Title: Ap1s3, AP complex subunit sigma in Rattus norvegicus

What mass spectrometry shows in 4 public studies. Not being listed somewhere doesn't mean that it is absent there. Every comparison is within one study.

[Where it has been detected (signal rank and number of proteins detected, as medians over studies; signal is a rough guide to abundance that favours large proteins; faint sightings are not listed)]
- PC12 cells: no. 2200 of 3900 (1 study)
- kidney: no. 3600 of 7600 (2 studies, 3400 to 3900)
- cultured neuronal cells: no. 4400 of 6300 (1 study)